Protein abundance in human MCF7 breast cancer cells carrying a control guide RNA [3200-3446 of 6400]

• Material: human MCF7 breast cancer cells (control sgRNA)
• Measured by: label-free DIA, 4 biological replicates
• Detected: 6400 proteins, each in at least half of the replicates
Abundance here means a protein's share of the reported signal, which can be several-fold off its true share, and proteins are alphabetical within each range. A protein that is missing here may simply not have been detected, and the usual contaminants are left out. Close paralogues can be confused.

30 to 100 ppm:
gene	description
BIRC6	Dual E2 ubiquitin-conjugating enzyme/E3 ubiquitin-protein ligase BIRC6
CSTF2T	Cleavage stimulation factor subunit 2 tau variant
DCAF8	DDB1- and CUL4-associated factor 8
EDC3	Enhancer of mRNA-decapping protein 3
EXOC3	Exocyst complex component 3
GNL3L	Guanine nucleotide-binding protein-like 3-like protein
HSD17B8	(3R)-3-hydroxyacyl-CoA dehydrogenase
MIX23	Protein MIX23
STARD7	StAR-related lipid transfer protein 7, mitochondrial
TMEM160	Transmembrane protein 160
WDR55	WD repeat-containing protein 55

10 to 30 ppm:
gene	description
AARS2	Alanine--tRNA ligase, mitochondrial
ACOX3	Peroxisomal acyl-coenzyme A oxidase 3
ACSM3	Acyl-coenzyme A synthetase ACSM3, mitochondrial
ADSL	Adenylosuccinate lyase
AGAP3	Arf-GAP with GTPase, ANK repeat and PH domain-containing protein 3
AHCYL1	S-adenosylhomocysteine hydrolase-like protein 1
AIFM2	Ferroptosis suppressor protein 1
AKAP8	A-kinase anchor protein 8
AKAP9	A-kinase anchor protein 9
ANKFY1	Rabankyrin-5
ANKHD1	Ankyrin repeat and KH domain-containing protein 1
ANO10	Anoctamin-10
AP3S2	AP-3 complex subunit sigma-2
APOOL	MICOS complex subunit MIC27
APPL2	DCC-interacting protein 13-beta
ARAP1	Arf-GAP with Rho-GAP domain, ANK repeat and PH domain-containing protein 1
ARID2	AT-rich interactive domain-containing protein 2
ATP6V1D	V-type proton ATPase subunit D
B3GALNT1	UDP-GalNAc:beta-1,3-N-acetylgalactosaminyltransferase 1
BLOC1S2	Biogenesis of lysosome-related organelles complex 1 subunit 2
BPNT2	Golgi-resident adenosine 3',5'-bisphosphate 3'-phosphatase
BRAT1	Integrator complex assembly factor BRAT1
BRD2	Bromodomain-containing protein 2
C8orf33	UPF0488 protein C8orf33
C9orf78	Splicing factor C9orf78
CAMK2D	Calcium/calmodulin-dependent protein kinase type II subunit delta
CASK	Peripheral plasma membrane protein CASK
CASKIN2	Caskin-2
CCDC134	Coiled-coil domain-containing protein 134
CCDC9	Coiled-coil domain-containing protein 9
CDC23	Cell division cycle protein 23 homolog
CDC40	Pre-mRNA-processing factor 17
CDC42BPA/CDC42BPB	Serine/threonine-protein kinase MRCK alpha
CDKAL1	Threonylcarbamoyladenosine tRNA methylthiotransferase
CDKN1A	Cyclin-dependent kinase inhibitor 1
CFAP99	Cilia- and flagella-associated protein 99
CLK3	Dual specificity protein kinase CLK3
CNNM3	Metal transporter CNNM3
CNOT10	CCR4-NOT transcription complex subunit 10
CNOT9	CCR4-NOT transcription complex subunit 9
CPOX	Oxygen-dependent coproporphyrinogen-III oxidase, mitochondrial
CSNK2A2	Casein kinase II subunit alpha'
CUL4A	Cullin-4A
CXXC5	CXXC-type zinc finger protein 5
DAAM1	Disheveled-associated activator of morphogenesis 1
DBT	Lipoamide acyltransferase component of branched-chain alpha-keto acid dehydrogenase complex, mitochondrial
DCAF11	DDB1- and CUL4-associated factor 11
DCLK1	Serine/threonine-protein kinase DCLK1
DCTN5	Dynactin subunit 5
DDX31	ATP-dependent DNA helicase DDX31
DEGS2	Sphingolipid delta(4)-desaturase/C4-monooxygenase DES2
DHX38	Pre-mRNA-splicing factor ATP-dependent RNA helicase PRP16
DIMT1	Dimethyladenosine transferase
DLG5	Disks large homolog 5
DNAJC10	DnaJ homolog subfamily C member 10
DNAJC13	DnaJ homolog subfamily C member 13
DOHH	Deoxyhypusine hydroxylase
DPF2	Zinc finger protein ubi-d4
DUSP23	Dual specificity protein phosphatase 23
EPM2AIP1	EPM2A-interacting protein 1
ERCC3	General transcription and DNA repair factor IIH helicase/translocase subunit XPB
ERF	ETS domain-containing transcription factor ERF
FAM114A1	Protein NOXP20
FAM210A	Protein FAM210A
FAM91A1	Protein FAM91A1
FBXO28	F-box only protein 28
FBXO3	F-box only protein 3
FNBP4	Formin-binding protein 4
FRG1	Protein FRG1
GABARAPL2	Gamma-aminobutyric acid receptor-associated protein-like 2
GABPA	GA-binding protein alpha chain
GALNT3	Polypeptide N-acetylgalactosaminyltransferase 3
GATAD2B	Transcriptional repressor p66-beta
GBE1	1,4-alpha-glucan-branching enzyme
GLYR1	Cytokine-like nuclear factor N-PAC
GOPC	Golgi-associated PDZ and coiled-coil motif-containing protein
GPR107	Protein GPR107
GTF2B	Transcription initiation factor IIB
GTPBP6	Putative GTP-binding protein 6
HBS1L	HBS1-like protein
HECTD1	E3 ubiquitin-protein ligase HECTD1
HELZ	Probable helicase with zinc finger domain
HIF1AN	Hypoxia-inducible factor 1-alpha inhibitor
HLTF	Helicase-like transcription factor
HMGN4	High mobility group nucleosome-binding domain-containing protein 4
IGF2R	Cation-independent mannose-6-phosphate receptor
ILK	Scaffold protein ILK
IPO11	Importin-11
ISCU	Iron-sulfur cluster assembly enzyme ISCU
JMJD6	Bifunctional arginine demethylase and lysyl-hydroxylase JMJD6
JUND	Transcription factor JunD
KIF22	Kinesin-like protein KIF22
KNOP1	Lysine-rich nucleolar protein 1
L1CAM	Neural cell adhesion molecule L1
LACTB	Serine beta-lactamase-like protein LACTB, mitochondrial
LAMTOR3	Ragulator complex protein LAMTOR3
LRRC1	Leucine-rich repeat-containing protein 1
LRRC41	Leucine-rich repeat-containing protein 41
LRRC57	Leucine-rich repeat-containing protein 57
LSM1	U6 snRNA-associated Sm-like protein LSm1
MAN1A1	Mannosyl-oligosaccharide 1,2-alpha-mannosidase IA
MAN2B1	Lysosomal alpha-mannosidase
MAP3K4	Mitogen-activated protein kinase kinase kinase 4
MAPK9	Mitogen-activated protein kinase 9
MDC1	Mediator of DNA damage checkpoint protein 1
MDN1	Midasin
MED25	Mediator of RNA polymerase II transcription subunit 25
METTL26	Methyltransferase-like 26
MGME1	Mitochondrial genome maintenance exonuclease 1
MICU1	Calcium uptake protein 1, mitochondrial
MLF2	Myeloid leukemia factor 2
MPV17L2	Mpv17-like protein 2
MRPL28	Large ribosomal subunit protein bL28m
MRPL35	Large ribosomal subunit protein bL35m
MRPL4	Large ribosomal subunit protein uL4m
MRPL51	Large ribosomal subunit protein mL51
MRTFB	Myocardin-related transcription factor B
MTIF2	Translation initiation factor IF-2, mitochondrial
MYD88	Myeloid differentiation primary response protein MyD88
MYL1/MYL3	Myosin light chain 1/3, skeletal muscle isoform
MYO9B	Unconventional myosin-IXb
N4BP3	NEDD4-binding protein 3
NAA38	N-alpha-acetyltransferase 38, NatC auxiliary subunit
NBEAL2	Neurobeachin-like protein 2
NCDN	Neurochondrin
NDUFS6	NADH dehydrogenase [ubiquinone] iron-sulfur protein 6, mitochondrial
NEMP1	Nuclear envelope integral membrane protein 1
NFIB/NFIC	Nuclear factor 1 B-type
NIPSNAP3A	Protein NipSnap homolog 3A
NMNAT1	Nicotinamide/nicotinic acid mononucleotide adenylyltransferase 1
NOL9	Polynucleotide 5'-hydroxyl-kinase NOL9
NOPCHAP1	NOP protein chaperone 1
NPTN	Neuroplastin
NRDE2	Nuclear exosome regulator NRDE2
NSUN4	5-cytosine rRNA methyltransferase NSUN4
NUBP2	Cytosolic Fe-S cluster assembly factor NUBP2
NUDT4	Diphosphoinositol polyphosphate phosphohydrolase 2
OTUD4	OTU domain-containing protein 4
OXCT1	Succinyl-CoA:3-ketoacid coenzyme A transferase 1, mitochondrial
OXR1	Oxidation resistance protein 1
PALS1	Protein PALS1
PARVA	Alpha-parvin
PDHX	Pyruvate dehydrogenase protein X component, mitochondrial
PDK3	[Pyruvate dehydrogenase (acetyl-transferring)] kinase isozyme 3, mitochondrial
PDPR	Pyruvate dehydrogenase phosphatase regulatory subunit, mitochondrial
PHIP	PH-interacting protein
PIK3C2A	Phosphatidylinositol 4-phosphate 3-kinase C2 domain-containing subunit alpha
PIP4K2A	Phosphatidylinositol 5-phosphate 4-kinase type-2 alpha
PLGRKT	Plasminogen receptor (KT)
PPDPF	Pancreatic progenitor cell differentiation and proliferation factor
PPP1R2	Protein phosphatase inhibitor 2
PPP6R1	Serine/threonine-protein phosphatase 6 regulatory subunit 1
PRC1	Protein regulator of cytokinesis 1
PRIM1	DNA primase small subunit
PSME3IP1	PSME3-interacting protein
PSPH	Phosphoserine phosphatase
PTPMT1	Phosphatidylglycerophosphatase and protein-tyrosine phosphatase 1
PTPN23	Tyrosine-protein phosphatase non-receptor type 23
PUM2	Pumilio homolog 2
PUS7	Pseudouridylate synthase 7 homolog
QPCTL	Glutaminyl-peptide cyclotransferase-like protein
QRICH1	Transcriptional regulator QRICH1
RAB12	Ras-related protein Rab-12
RAB27A	Ras-related protein Rab-27A
RANBP3	Ran-binding protein 3
RBM27	RNA-binding protein 27
RBM5	RNA-binding protein 5
RCN1	Reticulocalbin-1
REEP4	Receptor expression-enhancing protein 4
RGS10	Regulator of G-protein signaling 10
RHPN2	Rhophilin-2
RING1	E3 ubiquitin-protein ligase RING1
RNASEH2A	Ribonuclease H2 subunit A
RNF181	E3 ubiquitin-protein ligase RNF181
RPIA	Ribose-5-phosphate isomerase
RWDD1	RWD domain-containing protein 1
SCO2	Protein SCO2 homolog, mitochondrial
SCPEP1	Retinoid-inducible serine carboxypeptidase
SCRN2	Secernin-2
SDAD1	Protein SDA1 homolog
SDCBP	Syntenin-1
SEC22A	Vesicle-trafficking protein SEC22a
SENP3	Sentrin-specific protease 3
SEPTIN10	Septin-10
SGO2	Shugoshin 2
SLC35A2	UDP-galactose translocator
SLC35E1	Solute carrier family 35 member E1
SLC7A2	Cationic amino acid transporter 2
SLC9A7	Sodium/hydrogen exchanger 7
SPART	Spartin
SPATA20	Spermatogenesis-associated protein 20
SRR	Serine racemase
STAP2	Signal-transducing adaptor protein 2
STRIP1	Striatin-interacting protein 1
STRN4	Striatin-4
SUDS3	Sin3 histone deacetylase corepressor complex component SDS3
SVIL	Supervillin
SYNE2	Nesprin-2
SYNM	Synemin
TAGLN	Transgelin
TBC1D17	TBC1 domain family member 17
TBC1D23	TBC1 domain family member 23
TBC1D8B	TBC1 domain family member 8B
TBC1D9B	TBC1 domain family member 9B
TELO2	Telomere length regulation protein TEL2 homolog
TERF2IP	Telomeric repeat-binding factor 2-interacting protein 1
TIMELESS	Protein timeless homolog
TMEM167B	Protein kish-B
TMEM184A	Transmembrane protein 184A
TMEM63A	Mechanosensitive cation channel TMEM63A
TMF1	TATA element modulatory factor
TOLLIP	Toll-interacting protein
TOM1	Target of Myb1 membrane trafficking protein
TOR1A	Torsin-1A
TOR1B	Torsin-1B
TOR3A	Torsin-3A
TRIM16	Tripartite motif-containing protein 16
TRPM4	Transient receptor potential cation channel subfamily M member 4
TSC22D4	TSC22 domain family protein 4
TTC39A	Tetratricopeptide repeat protein 39A
TUBB2A	Tubulin beta-2A chain
TXNDC9	Thioredoxin domain-containing protein 9
TYK2	Non-receptor tyrosine-protein kinase TYK2
UBR5	E3 ubiquitin-protein ligase UBR5
UBXN7	UBX domain-containing protein 7
UTP6	U3 small nucleolar RNA-associated protein 6 homolog
VPS25	Vacuolar protein-sorting-associated protein 25
VPS39	Vam6/Vps39-like protein
VPS53	Vacuolar protein sorting-associated protein 53 homolog
WAC	WW domain-containing adapter protein with coiled-coil
WDR74	WD repeat-containing protein 74
WDTC1	WD and tetratricopeptide repeats protein 1
YRDC	Threonylcarbamoyl-AMP synthase
ZBTB10	Zinc finger and BTB domain-containing protein 10
ZNF346	Zinc finger protein 346
ZPR1	Zinc finger protein ZPR1